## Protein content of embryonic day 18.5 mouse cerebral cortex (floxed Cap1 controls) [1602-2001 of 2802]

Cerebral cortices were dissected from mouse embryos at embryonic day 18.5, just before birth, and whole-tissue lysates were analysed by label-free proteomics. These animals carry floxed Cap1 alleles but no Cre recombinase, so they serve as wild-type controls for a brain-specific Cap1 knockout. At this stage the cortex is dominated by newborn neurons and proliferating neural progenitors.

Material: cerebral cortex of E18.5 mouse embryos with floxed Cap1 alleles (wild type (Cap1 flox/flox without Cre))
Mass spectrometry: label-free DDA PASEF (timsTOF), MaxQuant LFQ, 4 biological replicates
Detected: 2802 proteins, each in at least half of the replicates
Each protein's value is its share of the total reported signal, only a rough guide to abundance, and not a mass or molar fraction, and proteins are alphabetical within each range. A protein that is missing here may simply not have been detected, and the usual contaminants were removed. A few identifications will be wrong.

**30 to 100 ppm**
Abcf2 (ATP-binding cassette sub-family F member 2); Abhd12 (Lysophosphatidylserine lipase ABHD12); Ablim1 (Actin-binding LIM protein 1); Acad9 (Complex I assembly factor ACAD9, mitochondrial); Acadsb (Short/branched chain specific acyl-CoA dehydrogenase, mitochondrial); Acadvl (Very long-chain specific acyl-CoA dehydrogenase, mitochondrial); Acbd3 (Golgi resident protein GCP60); Acot9/Acot10 (Acyl-coenzyme A thioesterase 9, mitochondrial); Actbl2 (Beta-actin-like protein 2); Actn1 (Alpha-actinin-1); Adpgk (ADP-dependent glucokinase); Adprh (ADP-ribosylhydrolase ARH1); Agfg1 (Arf-GAP domain and FG repeat-containing protein 1); Agpat1 (1-acyl-sn-glycerol-3-phosphate acyltransferase alpha); Agps (Alkyldihydroxyacetonephosphate synthase, peroxisomal); Ahcyl1 (S-adenosylhomocysteine hydrolase-like protein 1); Aifm1 (Apoptosis-inducing factor 1, mitochondrial); Aimp2 (Aminoacyl tRNA synthase complex-interacting multifunctional protein 2); Akap9 (A-kinase anchor protein 9); Akr1b1 (Aldo-keto reductase family 1 member B1); Akr7a2 (Aflatoxin B1 aldehyde reductase member 2); Aldh4a1 (Delta-1-pyrroline-5-carboxylate dehydrogenase, mitochondrial); Aldh5a1 (Succinate-semialdehyde dehydrogenase, mitochondrial); Alg5 (Dolichyl-phosphate beta-glucosyltransferase); Amph (Amphiphysin); Anapc5 (Anaphase-promoting complex subunit 5); Angel2 (Protein angel homolog 2); Ank3 (Ankyrin-3); Ankmy2 (Ankyrin repeat and MYND domain-containing protein 2).
Ankrd17 (Ankyrin repeat domain-containing protein 17); Ap1g1 (AP-1 complex subunit gamma-1); Apc (Adenomatous polyposis coli protein); Apoe (Apolipoprotein E); Arfgap2 (ADP-ribosylation factor GTPase-activating protein 2); Arhgap12 (Rho GTPase-activating protein 12); Arih2 (E3 ubiquitin-protein ligase ARIH2); Arl6ip5 (PRA1 family protein 3); Armc10 (Armadillo repeat-containing protein 10); Arrb1 (Beta-arrestin-1); Arvcf (Splicing regulator ARVCF); Asah1 (Acid ceramidase); Ash2l (Set1/Ash2 histone methyltransferase complex subunit ASH2); Atl1 (Atlastin-1); Atp1a2 (Sodium/potassium-transporting ATPase subunit alpha-2); Atp6v0a1 (V-type proton ATPase 116 kDa subunit a 1); Avl9 (Late secretory pathway protein AVL9 homolog); Bcat1 (Branched-chain-amino-acid aminotransferase, cytosolic); Bcl11a (BCL11 transcription factor A); Bin1 (Myc box-dependent-interacting protein 1); Bphl (Serine hydrolase BPHL); Brd2 (Bromodomain-containing protein 2); Brd7 (Bromodomain-containing protein 7); Brsk1 (Serine/threonine-protein kinase BRSK1); Brsk2 (Serine/threonine-protein kinase BRSK2); Cacna2d1 (Voltage-dependent calcium channel subunit alpha-2/delta-1); Cacnb4 (Voltage-dependent L-type calcium channel subunit beta-4); Capn2 (Calpain-2 catalytic subunit); Cars1 (Cysteine--tRNA ligase, cytoplasmic).
Casc3 (Protein CASC3); Cbx4 (E3 SUMO-protein ligase CBX4); Cbx8 (Chromobox protein homolog 8); Cd47 (Leukocyte surface antigen CD47); Cdk1 (Cyclin-dependent kinase 1); Cdkn2aip (CDKN2A-interacting protein); Cfdp1 (Craniofacial development protein 1); Champ1 (Chromosome alignment-maintaining phosphoprotein 1); Chd2 (Chromodomain-helicase-DNA-binding protein 2); Cherp (Calcium homeostasis endoplasmic reticulum protein); Chmp1a (Charged multivesicular body protein 1a); Clip1 (CAP-Gly domain-containing linker protein 1); Cog1 (Conserved oligomeric Golgi complex subunit 1); Coro2b (Coronin-2B); Cox6a1 (Cytochrome c oxidase subunit 6A1, mitochondrial); Cpne1 (Copine-1); Cpsf2 (Cleavage and polyadenylation specificity factor subunit 2); Cpsf3 (Cleavage and polyadenylation specificity factor subunit 3); Cpt2 (Carnitine O-palmitoyltransferase 2, mitochondrial); Cracd (Capping protein-inhibiting regulator of actin dynamics); Crnkl1 (Crooked neck-like protein 1); Cryzl1 (Quinone oxidoreductase-like protein 1); Csnk2a2 (Casein kinase II subunit alpha'); Cstf1 (Cleavage stimulation factor subunit 1); Ctif (CBP80/20-dependent translation initiation factor); Ctnna1 (Catenin alpha-1); Ctnnbl1 (Beta-catenin-like protein 1); Cwc27 (Spliceosome-associated protein CWC27 homolog); Cxxc1 (CXXC-type zinc finger protein 1).
Cyfip1 (Cytoplasmic FMR1-interacting protein 1); Dcc (Netrin receptor DCC); Dctn4 (Dynactin subunit 4); Ddost (Dolichyl-diphosphooligosaccharide--protein glycosyltransferase 48 kDa subunit); Ddx20 (Probable ATP-dependent RNA helicase DDX20); Dhx36 (ATP-dependent DNA/RNA helicase DHX36); Dip2b (Disco-interacting protein 2 homolog B); Dlat (Dihydrolipoyllysine-residue acetyltransferase component of pyruvate dehydrogenase complex, mitochondrial); Dlgap4 (Disks large-associated protein 4); Dmap1 (DNA methyltransferase 1-associated protein 1); Dmxl2 (DmX-like protein 2); Dnajc11 (DnaJ homolog subfamily C member 11); Dnajc2 (DnaJ homolog subfamily C member 2); Dnajc5 (DnaJ homolog subfamily C member 5); Dnm2 (Dynamin-2); Dnttip2 (Deoxynucleotidyltransferase terminal-interacting protein 2); Dock11 (Dedicator of cytokinesis protein 11); Dock3 (Dedicator of cytokinesis protein 3); Dop1b (Protein DOP1B); Dpm1 (Dolichol-phosphate mannosyltransferase subunit 1); Dus3l (tRNA-dihydrouridine(47) synthase [NAD(P)(+)]-like); Ebna1bp2 (Probable rRNA-processing protein EBP2); Ecpas (Proteasome adapter and scaffold protein ECM29); Edc3 (Enhancer of mRNA-decapping protein 3); Eef1e1 (Eukaryotic translation elongation factor 1 epsilon-1); Efhd2 (EF-hand domain-containing protein D2); Ehmt2 (Histone-lysine N-methyltransferase EHMT2); Elp4 (Elongator complex protein 4); Eml1 (Echinoderm microtubule-associated protein-like 1).
Eml4 (Echinoderm microtubule-associated protein-like 4); Epha4 (Ephrin type-A receptor 4); Epha5 (Ephrin type-A receptor 5); Epn2 (Epsin-2); Erc1 (ELKS/Rab6-interacting/CAST family member 1); Ewsr1 (RNA-binding protein EWS); Exoc3 (Exocyst complex component 3); Exoc5 (Exocyst complex component 5); Exoc8 (Exocyst complex component 8); Exog (Nuclease EXOG, mitochondrial); Exosc4 (Exosome complex component RRP41); Fads2 (Acyl-CoA 6-desaturase); Fam114a2 (Protein FAM114A2); Fam169a (Soluble lamin-associated protein of 75 kDa); Fbh1 (F-box DNA helicase 1); Fbxo21 (F-box only protein 21); Fbxo3 (F-box only protein 3); Fchsd2 (F-BAR and double SH3 domains protein 2); Fermt2 (Fermitin family homolog 2); Fibp (Acidic fibroblast growth factor intracellular-binding protein); Fn3krp (Ketosamine-3-kinase); Frg1 (Protein FRG1); Fxr1 (RNA-binding protein FXR1); Gabarapl2 (Gamma-aminobutyric acid receptor-associated protein-like 2); Gak (Cyclin-G-associated kinase); Gan (Gigaxonin); Gbe1 (1,4-alpha-glucan-branching enzyme); Gdpd1 (Lysophospholipase D GDPD1); Gipc1 (PDZ domain-containing protein GIPC1).
Gls (Glutaminase kidney isoform, mitochondrial); Gnl1 (Guanine nucleotide-binding protein-like 1); Gpc4/Gpc6 (Glypican-4); Gps1 (COP9 signalosome complex subunit 1); Gss (Glutathione synthetase); Gstm5 (Glutathione S-transferase Mu 5); Gtf2e1 (General transcription factor IIE subunit 1); Gtf2e2 (General transcription factor IIE subunit 2); Gtf3c1 (General transcription factor 3C polypeptide 1); Hbz (Hemoglobin subunit zeta); Hdac6 (Protein deacetylase HDAC6); Heatr5b (HEAT repeat-containing protein 5B); Hectd1 (E3 ubiquitin-protein ligase HECTD1); Hgs (Hepatocyte growth factor-regulated tyrosine kinase substrate); Hirip3 (HIRA-interacting protein 3); Hm13 (Signal peptide peptidase); Iars2 (Isoleucine--tRNA ligase, mitochondrial); Ide (Insulin-degrading enzyme); Idh3a (Isocitrate dehydrogenase [NAD] subunit alpha, mitochondrial); Ilkap (Integrin-linked kinase-associated serine/threonine phosphatase 2C); Ing4 (Inhibitor of growth protein 4); Ist1 (IST1 homolog); Ivd (Isovaleryl-CoA dehydrogenase, mitochondrial); Jakmip1 (Janus kinase and microtubule-interacting protein 1); Jmy (Junction-mediating and -regulatory protein); Kalrn (Kalirin); Khsrp (Far upstream element-binding protein 2); Kif3b (Kinesin-like protein KIF3B); Kifbp (KIF-binding protein).
Klhdc4 (Kelch domain-containing protein 4); Kpna2 (Importin subunit alpha-1); Larp7 (La-related protein 7); Lemd2 (LEM domain-containing protein 2); Lig1 (DNA ligase 1); Lig3 (DNA ligase 3); Limch1 (LIM and calponin homology domains-containing protein 1); Lman2 (Vesicular integral-membrane protein VIP36); Lmna (Prelamin-A/C); Lonp2 (Lon protease homolog 2, peroxisomal); Lrrc40 (Leucine-rich repeat-containing protein 40); Map1a (Microtubule-associated protein 1A); Map2k2 (Dual specificity mitogen-activated protein kinase kinase 2); Map2k6 (Dual specificity mitogen-activated protein kinase kinase 6); Mapk8 (Mitogen-activated protein kinase 8); Mark1 (Serine/threonine-protein kinase MARK1); Mcts1 (Malignant T-cell-amplified sequence 1); Mecp2 (Methyl-CpG-binding protein 2); Mest (Mesoderm-specific transcript protein); Mfap1b/Mfap1a (Microfibrillar-associated protein 1B); Mia3 (Transport and Golgi organization protein 1 homolog); Micos13 (MICOS complex subunit MIC13); Mki67 (Proliferation marker protein Ki-67); Mms19 (MMS19 nucleotide excision repair protein homolog); Mon2 (Protein MON2 homolog); Morf4l1 (Mortality factor 4-like protein 1); Mpc2 (Mitochondrial pyruvate carrier 2); Mrpl1 (Large ribosomal subunit protein uL1m); Mrpl10 (Large ribosomal subunit protein uL10m).
Mrpl40 (Large ribosomal subunit protein mL40); Mrps31 (Small ribosomal subunit protein mS31); Mrps35 (Small ribosomal subunit protein mS35); Msh3 (DNA mismatch repair protein Msh3); Mta3 (Metastasis-associated protein MTA3); Mycbp2 (E3 ubiquitin-protein ligase MYCBP2); Myo6 (Unconventional myosin-VI); Nae1 (NEDD8-activating enzyme E1 regulatory subunit); Napa (Alpha-soluble NSF attachment protein); Nasp (Nuclear autoantigenic sperm protein); Ncan (Neurocan core protein); Ndufa13 (NADH dehydrogenase [ubiquinone] 1 alpha subcomplex subunit 13); Nelfb (Negative elongation factor B); Nemf (Ribosome quality control complex subunit NEMF); Nfasc (Neurofascin); Nisch (Nischarin); Nit2 (Omega-amidase NIT2); Nomo1 (BOS complex subunit NOMO1); Nop16 (Nucleolar protein 16); Nosip (Nitric oxide synthase-interacting protein); Nrdc (Nardilysin); Nsd3 (Histone-lysine N-methyltransferase NSD3); Nsg2 (Neuronal vesicle trafficking-associated protein 2); Nt5c (5'(3')-deoxyribonucleotidase, cytosolic type); Nt5c3b (7-methylguanosine phosphate-specific 5'-nucleotidase); Nudt5 (ADP-sugar pyrophosphatase); Nup107 (Nuclear pore complex protein Nup107); Nup155 (Nuclear pore complex protein Nup155); Nup37 (Nucleoporin Nup37).
Nup98 (Nuclear pore complex protein Nup98-Nup96); Ociad1 (OCIA domain-containing protein 1); Ophn1 (Oligophrenin-1); Otud6b (Deubiquitinase OTUD6B); P4ha1 (Prolyl 4-hydroxylase subunit alpha-1); Pacs1 (Phosphofurin acidic cluster sorting protein 1); Paxbp1 (PAX3- and PAX7-binding protein 1); Pbx1 (Pre-B-cell leukemia transcription factor 1); Pcid2 (PCI domain-containing protein 2); Pcyox1l (Prenylcysteine oxidase 1-like); Pcyt1a/Pcyt1b (Choline-phosphate cytidylyltransferase A); Pde12 (2',5'-phosphodiesterase 12); Pde1b (Dual specificity calcium/calmodulin-dependent 3',5'-cyclic nucleotide phosphodiesterase 1B); Pea15 (Astrocytic phosphoprotein PEA-15); Pelo (Protein pelota homolog); Pex14 (Peroxisomal membrane protein PEX14); Pgm1 (Phosphoglucomutase-1); Pgm2l1 (Glucose 1,6-bisphosphate synthase); Pgm3 (Phosphoacetylglucosamine mutase); Pik3ca (Phosphatidylinositol 4,5-bisphosphate 3-kinase catalytic subunit alpha isoform); Pitpnb (Phosphatidylinositol transfer protein beta isoform); Pld3 (5'-3' exonuclease PLD3); Pmpca (Mitochondrial-processing peptidase subunit alpha); Ppm1a (Protein phosphatase 1A); Ppm1e (Protein phosphatase 1E); Ppm1g (Protein phosphatase 1G); Ppme1 (Protein phosphatase methylesterase 1); Ppp1r12a (Protein phosphatase 1 regulatory subunit 12A); Prex1 (Phosphatidylinositol 3,4,5-trisphosphate-dependent Rac exchanger 1 protein).
Prkcb (Protein kinase C beta type); Prkcsh (Glucosidase 2 subunit beta); Prmt5 (Protein arginine N-methyltransferase 5); Prnp (Major prion protein); Prpf18 (Pre-mRNA-splicing factor 18); Prpf4 (U4/U6 small nuclear ribonucleoprotein Prp4); Prpsap1 (Phosphoribosyl pyrophosphate synthase-associated protein 1); Prxl2a (Peroxiredoxin-like 2A); Psmg3 (Proteasome assembly chaperone 3); Psmg4 (Proteasome assembly chaperone 4); Psph (Phosphoserine phosphatase); Ptges2 (Prostaglandin E synthase 2); Ptpn23 (Tyrosine-protein phosphatase non-receptor type 23); Ptpn9 (Tyrosine-protein phosphatase non-receptor type 9); Ptprs (Receptor-type tyrosine-protein phosphatase S); Ptprz1 (Receptor-type tyrosine-protein phosphatase zeta); Pum1 (Pumilio homolog 1); Pus10 (tRNA pseudouridine synthase Pus10); Pus7l (Pseudouridylate synthase PUS7L); Qdpr (Dihydropteridine reductase); Qrich1 (Transcriptional regulator QRICH1); Rab5a (Ras-related protein Rab-5A); Rab5c (Ras-related protein Rab-5C); Rai14 (Ankycorbin); Ralgapa1 (Ral GTPase-activating protein subunit alpha-1); Ranbp1 (Ran-specific GTPase-activating protein); Ranbp6 (Ran-binding protein 6); Raver1 (Ribonucleoprotein PTB-binding 1); Rbbp7 (Histone-binding protein RBBP7).
Rbm12 (RNA-binding protein 12); Rbm15b (Putative RNA-binding protein 15B); Rbm26 (RNA-binding protein 26); Rbm4b (RNA-binding protein 4B); Rbm5 (RNA-binding protein 5); Rdh14 (Retinol dehydrogenase 14); Reep5 (Receptor expression-enhancing protein 5); Reps1 (RalBP1-associated Eps domain-containing protein 1); Rfk (Riboflavin kinase); Rnf2 (E3 ubiquitin-protein ligase RING2); Rnf20 (E3 ubiquitin-protein ligase BRE1A); Robo2 (Roundabout homolog 2); Rpap3 (RNA polymerase II-associated protein 3); Rprd1a (Regulation of nuclear pre-mRNA domain-containing protein 1A); Rprd2 (Regulation of nuclear pre-mRNA domain-containing protein 2); Rps6ka3 (Ribosomal protein S6 kinase alpha-3); Rsu1 (Ras suppressor protein 1); Samm50 (Sorting and assembly machinery component 50 homolog); Scaf1 (Splicing factor, arginine/serine-rich 19); Scamp1 (Secretory carrier-associated membrane protein 1); Scyl2 (SCY1-like protein 2); Sdhb (Succinate dehydrogenase [ubiquinone] iron-sulfur subunit, mitochondrial); Sec23ip (SEC23-interacting protein); Sec63 (Translocation protein SEC63 homolog); Seh1l (Nucleoporin SEH1); Senp7 (Sentrin-specific protease 7); Septin9 (Septin-9); Sestd1 (SEC14 domain and spectrin repeat-containing protein 1); Sfxn1 (Sideroflexin-1).
Sh3glb1 (Endophilin-B1); Sh3kbp1 (SH3 domain-containing kinase-binding protein 1); Slc27a4 (Long-chain fatty acid transport protein 4); Slc7a5 (Large neutral amino acids transporter small subunit 1); Smad1 (Mothers against decapentaplegic homolog 1); Smarcc1 (SWI/SNF complex subunit SMARCC1); Sms (Spermine synthase); Smu1 (WD40 repeat-containing protein SMU1); Snap47 (Synaptosomal-associated protein 47); Snrpa1 (U2 small nuclear ribonucleoprotein A'); Sod1 (Superoxide dismutase [Cu-Zn]); Sod2 (Superoxide dismutase [Mn], mitochondrial); Sorl1 (Sortilin-related receptor); Sp3 (Transcription factor Sp3); Spag9 (C-Jun-amino-terminal kinase-interacting protein 4); Spats2 (Spermatogenesis-associated serine-rich protein 2); Specc1l (Cytospin-A); Src (Proto-oncogene tyrosine-protein kinase Src); Srpk1 (SRSF protein kinase 1); Stag1 (Cohesin subunit SA-1); Stag2 (Cohesin subunit SA-2); Stk24 (Serine/threonine-protein kinase 24); Stk4 (Serine/threonine-protein kinase 4); Strn4 (Striatin-4); Sugp2 (SURP and G-patch domain-containing protein 2); Sumo2 (Small ubiquitin-related modifier 2); Sun1 (SUN domain-containing protein 1); Surf6 (Surfeit locus protein 6); Sv2a (Synaptic vesicle glycoprotein 2A).
Synj1 (Synaptojanin-1); Syt1 (Synaptotagmin-1); Tada3 (Transcriptional adapter 3); Tamm41 (Phosphatidate cytidylyltransferase, mitochondrial); Taok1 (Serine/threonine-protein kinase TAO1); Taok2 (Serine/threonine-protein kinase TAO2); Tbc1d13 (TBC1 domain family member 13); Tcf20 (Transcription factor 20); Tdg (G/T mismatch-specific thymine DNA glycosylase); Tenm2 (Teneurin-2); Tfip11 (Tuftelin-interacting protein 11); Tfrc (Transferrin receptor protein 1); Thoc7 (THO complex subunit 7 homolog); Thumpd3 (tRNA (guanine(6)-N(2))-methyltransferase THUMP3); Timm44 (Mitochondrial import inner membrane translocase subunit TIM44); Timm50 (Mitochondrial import inner membrane translocase subunit TIM50); Tmeff1 (Tomoregulin-1); Tomm40 (Mitochondrial import receptor subunit TOM40 homolog); Top3b (DNA topoisomerase 3-beta-1); Tpd52l2 (Tumor protein D54); Trim32 (E3 ubiquitin-protein ligase TRIM32); Trim46 (Tripartite motif-containing protein 46); Trip12 (E3 ubiquitin-protein ligase TRIP12); Trip13 (Pachytene checkpoint protein 2 homolog); Tsc2 (Tuberin); Ttc3 (E3 ubiquitin-protein ligase TTC3); Ttc5 (Tetratricopeptide repeat protein 5); Uba6 (Ubiquitin-like modifier-activating enzyme 6); Ubfd1 (Ubiquitin domain-containing protein UBFD1).
Ublcp1 (Ubiquitin-like domain-containing CTD phosphatase 1); Ubr4 (E3 ubiquitin-protein ligase UBR4); Ufc1 (Ubiquitin-fold modifier-conjugating enzyme 1); Usp14 (Ubiquitin carboxyl-terminal hydrolase 14); Usp15 (Ubiquitin carboxyl-terminal hydrolase 15); Usp39 (Ubiquitin carboxyl-terminal hydrolase 39); Utp18 (U3 small nucleolar RNA-associated protein 18 homolog); Utp20 (Small subunit processome component 20 homolog); Vac14 (Protein VAC14 homolog); Vangl2 (Vang-like protein 2); Vps25 (Vacuolar protein-sorting-associated protein 25); Vps33b (Vacuolar protein sorting-associated protein 33B); Vps51 (Vacuolar protein sorting-associated protein 51 homolog); Washc4 (WASH complex subunit 4); Wdr47 (WD repeat-containing protein 47); Wdr7 (WD repeat-containing protein 7); Xab2 (Pre-mRNA-splicing factor SYF1); Xrcc6 (X-ray repair cross-complementing protein 6); Zc3h11a (Zinc finger CCCH domain-containing protein 11A); Zfp57 (Zinc finger protein 57); Znf148 (Zinc finger protein 148); Zw10 (Centromere/kinetochore protein zw10 homolog); Zyg11b (Protein zyg-11 homolog B).